Translin-associated protein X (TSNAX) in Bos taurus

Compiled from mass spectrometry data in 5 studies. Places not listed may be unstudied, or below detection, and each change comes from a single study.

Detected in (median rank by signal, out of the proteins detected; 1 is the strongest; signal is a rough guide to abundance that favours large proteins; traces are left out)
• submandibular gland: no. 1000 of 3100 (1 study)
• kidney: no. 2200 of 5200 (1 study)
• sperm: no. 1600 of 2500 (1 study)
• anterior pituitary: no. 2100 of 3800 (1 study)
• granulosa cells: no. 2700 of 4100 (1 study)